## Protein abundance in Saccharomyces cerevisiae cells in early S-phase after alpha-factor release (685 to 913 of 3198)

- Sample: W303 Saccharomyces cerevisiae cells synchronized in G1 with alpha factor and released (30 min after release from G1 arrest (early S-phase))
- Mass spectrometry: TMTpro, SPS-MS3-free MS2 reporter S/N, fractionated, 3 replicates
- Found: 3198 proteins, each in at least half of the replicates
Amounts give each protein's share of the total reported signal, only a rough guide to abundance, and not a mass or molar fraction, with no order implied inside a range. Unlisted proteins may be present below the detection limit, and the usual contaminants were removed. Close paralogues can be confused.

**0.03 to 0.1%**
- AAT2 (Aspartate aminotransferase, cytoplasmic) [P23542]
- ARA1 (D-arabinose dehydrogenase [NAD(P)+] heavy chain) [P38115]
- ARG5,6 (Protein ARG5,6, mitochondrial) [Q01217]
- ATP11 (Protein ATP11, mitochondrial) [P32453]
- BUD13 (Pre-mRNA-splicing factor CWC26) [P46947]
- CCT4 (T-complex protein 1 subunit delta) [P39078]
- CPS1 (Carboxypeptidase S) [P27614]
- CSA1 (CDC5 pindle pole body anchor protein 1) [Q06616]
- EDC1 (Enhancer of mRNA-decapping protein 1) [P53080]
- ENT1 (Epsin-1) [Q12518]
- ENT3 (Epsin-3) [P47160]
- ERG20 (Farnesyl pyrophosphate synthase) [P08524]
- ERP2 (Protein ERP2) [P39704]
- ESF1 (Pre-rRNA-processing protein ESF1) [Q06344]
- FMP41 (Oxaloacetate tautomerase FMP41, mitochondrial) [P53889]
- GAL83 (SNF1 protein kinase subunit beta-3) [Q04739]
- GAT1 (Transcriptional regulatory protein GAT1) [P43574]
- GPD1 (Glycerol-3-phosphate dehydrogenase [NAD(+)] 1) [Q00055]
- GRX5 (Monothiol glutaredoxin-5, mitochondrial) [Q02784]
- GRX7 (Monothiol glutaredoxin-7) [P38068]
- HNT1 (Adenosine 5'-monophosphoramidase HNT1) [Q04344]
- HSP31 (Glutathione-independent glyoxalase HSP31) [Q04432]
- HTS1 (Histidine--tRNA ligase, mitochondrial) [P07263]
- ILV1 (Threonine dehydratase, mitochondrial) [P00927]
- KES1 (Oxysterol-binding protein homolog 4) [P35844]
- LHP1 (La protein homolog) [P33399]
- LSM7 (LSM complex subunit LSM7) [P53905]
- MIR1 (Mitochondrial phosphate carrier protein) [P23641]
- MPP6 (M-phase phosphoprotein 6 homolog) [P53725]
- MRP2 (Small ribosomal subunit protein uS14m) [P10663]
- MRP4 (Small ribosomal subunit protein uS2m) [P32902]
- MRP49 (Large ribosomal subunit protein mL61) [P32388]
- MRPL13 (Large ribosomal subunit protein mL50) [Q02204]
- MRPL49 (Large ribosomal subunit protein bL21m) [P40858]
- MRPS12 (Small ribosomal subunit protein uS12m) [P53732]
- MRPS5 (Small ribosomal subunit protein uS5m) [P33759]
- MSC1 (Meiotic sister chromatid recombination protein 1) [Q03104]
- NCL1 (Multisite-specific tRNA:(cytosine-C(5))-methyltransferase) [P38205]
- NDE1 (External NADH-ubiquinone oxidoreductase 1, mitochondrial) [P40215]
- NIP1 (Eukaryotic translation initiation factor 3 subunit C) [P32497]
- NOP2 (25S rRNA (cytosine(2870)-C(5))-methyltransferase) [P40991]
- PET191 (Mitochondrial protein PET191) [Q02772]
- PHB2 (Prohibitin-2) [P50085]
- PRT1 (Eukaryotic translation initiation factor 3 subunit B) [P06103]
- PYK2 (Pyruvate kinase 2) [P52489]
- REE1 (Regulation of enolase protein 1) [P40893]
- RLP24 (Ribosome biogenesis protein RLP24) [Q07915]
- RLP7 (Ribosome biogenesis protein RLP7) [P40693]
- RML2 (Large ribosomal subunit protein uL2m) [P32611]
- RPA14 (DNA-directed RNA polymerase I subunit RPA14) [P50106]
- RPB11 (DNA-directed RNA polymerase II subunit RPB11) [P38902]
- RPN8 (26S proteasome regulatory subunit RPN8) [Q08723]
- RRP36 (rRNA biogenesis protein RRP36) [Q12481]
- RSM24 (Small ribosomal subunit protein mS35) [Q03976]
- SEC16 (COPII coat assembly protein SEC16) [P48415]
- SMD1 (Small nuclear ribonucleoprotein Sm D1) [Q02260]
- SMY2 (Protein SMY2) [P32909]
- SOD2 (Superoxide dismutase [Mn], mitochondrial) [P00447]
- SPT2 (Protein SPT2) [P06843]
- SUB2 (ATP-dependent RNA helicase SUB2) [Q07478]
- SUI1 (Eukaryotic translation initiation factor eIF-1) [P32911]
- TAF14 (Transcription initiation factor TFIID subunit 14) [P35189]
- TCB3 (Tricalbin-3) [Q03640]
- TIF34 (Eukaryotic translation initiation factor 3 subunit I) [P40217]
- TKL2 (Transketolase 2) [P33315]
- UTR2 (Congo red hypersensitive protein 2) [P32623]

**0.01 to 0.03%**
- ADE3 (C-1-tetrahydrofolate synthase, cytoplasmic) [P07245]
- ADE57 (Bifunctional purine biosynthetic protein ADE5,7) [P07244]
- ADE6 (Phosphoribosylformylglycinamidine synthase) [P38972]
- ADF1 (Antisense of depressing factor protein 1) [Q2V2Q1]
- ADH5 (Alcohol dehydrogenase 5) [P38113]
- AGE2 (ADP-ribosylation factor GTPase-activating protein effector protein 2) [P40529]
- AIM29 (Altered inheritance rate of mitochondria protein 29) [P36154]
- ALD5 (Aldehyde dehydrogenase 5, mitochondrial) [P40047]
- ARF1 (ADP-ribosylation factor 1) [P11076]
- ARO7 (Chorismate mutase) [P32178]
- ARO8 (Aromatic/aminoadipate aminotransferase 1) [P53090]
- ATG42 (Vacuolar serine-type carboxypeptidase ATG42) [P38109]
- ATP14 (ATP synthase subunit H, mitochondrial) [Q12349]
- BUD14 (Bud site selection protein 14) [P27637]
- CAM1 (Elongation factor 1-gamma 1) [P29547]
- CBR1 (NADH-cytochrome b5 reductase 1) [P38626]
- CCP1 (Cytochrome c peroxidase, mitochondrial) [P00431]
- CCT5 (T-complex protein 1 subunit epsilon) [P40413]
- CCT7 (T-complex protein 1 subunit eta) [P42943]
- CCT8 (T-complex protein 1 subunit theta) [P47079]
- COA6 (Cytochrome c oxidase assembly factor 6) [Q3E846]
- COX9 (Cytochrome c oxidase subunit 9, mitochondrial) [P07255]
- CSL4 (Exosome complex component CSL4) [P53859]
- CWC15 (Pre-mRNA-splicing factor CWC15) [Q03772]
- DBP3 (ATP-dependent RNA helicase DBP3) [P20447]
- DID4 (DOA4-independent degradation protein 4) [P36108]
- DRE2 (Fe-S cluster assembly protein DRE2) [P36152]
- DUO1 (DASH complex subunit DUO1) [P53168]
- DYS1 (Deoxyhypusine synthase) [P38791]
- EGO2 (Protein EGO2) [Q3E830]
- ERG26 (Sterol-4-alpha-carboxylate 3-dehydrogenase ERG26, decarboxylating) [P53199]
- EXG2 (Glucan 1,3-beta-glucosidase 2) [P52911]
- FET3 (Iron transport multicopper oxidase FET3) [P38993]
- FMC1 (ATP synthase assembly factor FMC1, mitochondrial) [P40491]
- FRD1 (Fumarate reductase 1) [P32614]
- FUR1 (Uracil phosphoribosyltransferase) [P18562]
- gag-pol (Probable RNA-directed RNA polymerase) [P23172]
- GFA1 (Glutamine--fructose-6-phosphate aminotransferase [isomerizing]) [P14742]
- GGC1 (Mitochondrial GTP/GDP carrier protein 1) [P38988]
- GIN4 (Serine/threonine-protein kinase GIN4) [Q12263]
- GLN1 (Glutamine synthetase) [P32288]
- GLO2 (Hydroxyacylglutathione hydrolase, cytoplasmic isozyme) [Q05584]
- GLT1 (Glutamate synthase [NADH]) [Q12680]
- GTF1 (Glutamyl-tRNA(Gln) amidotransferase subunit F, mitochondrial) [P53260]
- GTS1 (Protein GTS1) [P40956]
- HAA1 (Transcriptional activator HAA1) [Q12753]
- HEM1 (5-aminolevulinate synthase, mitochondrial) [P09950]
- HIS1 (ATP phosphoribosyltransferase) [P00498]
- HIS7 (Imidazole glycerol phosphate synthase hisHF) [P33734]
- HSF1 (Heat shock transcription factor) [P10961]
- IDH2 (Isocitrate dehydrogenase [NAD] subunit 2, mitochondrial) [P28241]
- IES2 (Ino eighty subunit 2) [P40154]
- IES4 (Ino eighty subunit 4) [Q08561]
- IMP4 (U3 small nucleolar ribonucleoprotein protein IMP4) [P53941]
- ISU1 (Iron sulfur cluster assembly protein 1, mitochondrial) [Q03020]
- KAP123 (Importin subunit beta-4) [P40069]
- KRR1 (KRR1 small subunit processome component) [P25586]
- LCL2 (Long chronological lifespan protein 2) [Q08045]
- LEO1 (RNA polymerase-associated protein LEO1) [P38439]
- LYS21 (Homocitrate synthase, mitochondrial) [Q12122]
- MAK21 (Ribosome biogenesis protein MAK21) [Q12176]
- MAM33 (Mitochondrial acidic protein MAM33) [P40513]
- MCA1 (Metacaspase-1) [Q08601]
- MIC10 (MICOS complex subunit MIC10) [Q96VH5]
- MIG1 (Regulatory protein MIG1) [P27705]
- MLF3 (Protein MLF3) [P32047]
- MMS2 (Ubiquitin-conjugating enzyme variant MMS2) [P53152]
- MPE1 (Protein MPE1) [P35728]
- MPM1 (Mitochondrial peculiar membrane protein 1) [P40364]
- MRPL15 (Large ribosomal subunit protein mL57) [P36523]
- MRPL17 (Large ribosomal subunit protein mL46) [P36528]
- MRPL37 (Large ribosomal subunit protein mL54) [P36532]
- MRPS16 (Small ribosomal subunit protein bS16m) [Q02608]
- MRPS18 (Small ribosomal subunit protein uS11m) [P42847]
- MSO1 (Protein MSO1) [P53604]
- MXR2 (Peptide methionine sulfoxide reductase 2) [P25566]
- NAB2 (Nuclear polyadenylated RNA-binding protein NAB2) [P32505]
- NAM9 (Small ribosomal subunit protein uS4m) [P27929]
- NEW1 ([NU+] prion formation protein 1) [Q08972]
- NIT3 (Omega-amidase NIT3) [P49954]
- NOP58 (Nucleolar protein 58) [Q12499]
- NPC2 (Phosphatidylglycerol/phosphatidylinositol transfer protein) [Q12408]
- NTO1 (NuA3 HAT complex component NTO1) [Q12311]
- PCT1 (Choline-phosphate cytidylyltransferase) [P13259]
- PDB1 (Pyruvate dehydrogenase E1 component subunit beta, mitochondrial) [P32473]
- PDS1 (Securin) [P40316]
- PHO5 (Repressible acid phosphatase) [P00635]
- PIM1 (Lon protease homolog, mitochondrial) [P36775]
- PNO1 (Pre-rRNA-processing protein PNO1) [Q99216]
- PRC1 (Carboxypeptidase Y) [P00729]
- PRE7 (Proteasome subunit beta type-6) [P23724]
- PRO2 (Gamma-glutamyl phosphate reductase) [P54885]
- PSG1 (PMA1 stabilization in the Golgi protein 1) [P36081]
- PWP1 (Periodic tryptophan protein 1) [P21304]
- RFA2 (Replication factor A protein 2) [P26754]
- RKM2 (Ribosomal lysine N-methyltransferase 2) [Q03942]
- RLI1 (Translation initiation factor RLI1) [Q03195]
- RNQ1 ([PIN+] prion protein RNQ1) [P25367]
- RNR2 (Ribonucleoside-diphosphate reductase small chain 1) [P09938]
- RPA12 (DNA-directed RNA polymerase I subunit RPA12) [P32529]
- RPC19 (DNA-directed RNA polymerases I and III subunit RPAC2) [P28000]
- RPL17A (Large ribosomal subunit protein uL22A) [P05740]
- RPL33A (Large ribosomal subunit protein eL33A) [P05744]
- RPL4B (Large ribosomal subunit protein uL4B) [P49626]
- RPL9B (Large ribosomal subunit protein uL6B) [P51401]
- RPN1 (26S proteasome regulatory subunit RPN1) [P38764]
- RPN2 (26S proteasome regulatory subunit RPN2) [P32565]
- RSA3 (Ribosome assembly protein 3) [Q05942]
- RTT103 (Regulator of Ty1 transposition protein 103) [Q05543]
- RVS161 (Reduced viability upon starvation protein 161) [P25343]
- SAC6 (Fimbrin) [P32599]
- SDH7 (Succinate dehydrogenase assembly factor 3, mitochondrial) [Q04401]
- SDH8 (Succinate dehydrogenase assembly factor 4, mitochondrial) [P38345]
- SEC13 (Protein transport protein SEC13) [Q04491]
- SFM1 (Protein arginine N-methyltransferase SFM1) [Q12314]
- SHB17 (Sedoheptulose 1,7-bisphosphatase) [P36136]
- SKP1 (Suppressor of kinetochore protein 1) [P52286]
- SLK19 (Kinetochore protein SLK19) [Q08581]
- SMB1 (Small nuclear ribonucleoprotein-associated protein B) [P40018]
- SOK2 (Protein SOK2) [P53438]
- SOL3 (6-phosphogluconolactonase 3) [P38858]
- SPC42 (Spindle pole body component SPC42) [P36094]
- SPF1 (Endoplasmic reticulum transmembrane helix translocase) [P39986]
- STB1 (Protein STB1) [P42845]
- SUI2 (Eukaryotic translation initiation factor 2 subunit alpha) [P20459]
- SUP45 (Eukaryotic peptide chain release factor subunit 1) [P12385]
- SWC5 (SWR1-complex protein 5) [P38326]
- SWI3 (SWI/SNF complex subunit SWI3) [P32591]
- TFA2 (Transcription initiation factor IIE subunit beta) [P36145]
- TIF4632 (Eukaryotic initiation factor 4F subunit p130) [P39936]
- TIM8 (Mitochondrial import inner membrane translocase subunit TIM8) [P57744]
- TOH1 (Probable circularly permuted 1,3-beta-glucanase YJL171C) [P46992]
- TOM5 (Mitochondrial import receptor subunit TOM5) [P80967]
- TOS1 (Probable circularly permuted 1,3-beta-glucanase TOS1) [P38288]
- TUB3 (Tubulin alpha-3 chain) [P09734]
- TUM1 (Thiosulfate sulfurtransferase TUM1) [Q08686]
- URA7 (CTP synthase 1) [P28274]
- UTH1 (Probable secreted beta-glucosidase UTH1) [P36135]
- UTP11 (U3 small nucleolar RNA-associated protein 11) [P34247]
- UTP23 (rRNA-processing protein UTP23) [Q12339]
- VMA5 (V-type proton ATPase subunit C) [P31412]
- VPS1 (Vacuolar protein sorting-associated protein 1) [P21576]
- VPS30 (Vacuolar protein sorting-associated protein 30) [Q02948]
- WRS1 (Tryptophan--tRNA ligase, cytoplasmic) [Q12109]
- WWM1 (WW domain-containing protein WWM1) [P43582]
- YAE1 (Protein YAE1) [P47118]
- YAP1 (AP-1-like transcription factor YAP1) [P19880]
- YBL036C (Pyridoxal phosphate homeostasis protein) [P38197]
- YBR197C (Uncharacterized protein YBR197C) [P38306]
- YER034W (Uncharacterized protein YER034W) [P40022]
- YGL242C (Ankyrin repeat-containing protein YGL242C) [P53066]
- YGR054W (Eukaryotic translation initiation factor 2A) [P53235]
- YHR127W (Uncharacterized protein YHR127W) [P38833]
- YJL133C-A (Uncharacterized protein YJL133C-A) [Q3E7A3]
- YLR363W-A (Uncharacterized protein YLR363W-A) [Q3E747]
- YML6 (Large ribosomal subunit protein uL4m) [P51998]
- YNL134C (Uncharacterized protein YNL134C) [P53912]
- YNL247W (Cysteine--tRNA ligase) [P53852]
- YOX1 (Homeobox protein YOX1) [P34161]
- YPL225W (Protein PBDC1 homolog) [Q08971]
- YRA2 (RNA annealing protein YRA2) [P36036]
- YTM1 (Ribosome biogenesis protein YTM1) [Q12024]
- ZWF1 (Glucose-6-phosphate 1-dehydrogenase) [P11412]